**Gallus gallus Sacsin molecular chaperone (SACS)**

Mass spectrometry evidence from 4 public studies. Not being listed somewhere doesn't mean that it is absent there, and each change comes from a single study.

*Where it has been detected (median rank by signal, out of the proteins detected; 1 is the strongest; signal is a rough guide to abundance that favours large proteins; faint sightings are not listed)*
brain | no. 3700 of 6300 (1 study)
chondrogenic micromass culture | no. 4000 of 5900 (1 study)
DT40 cells | no. 4300 of 6100 (1 study)

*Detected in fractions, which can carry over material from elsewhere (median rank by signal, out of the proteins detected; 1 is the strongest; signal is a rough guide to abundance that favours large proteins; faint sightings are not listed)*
DT40 cells, chromatin | no. 680 of 5700 (1 study)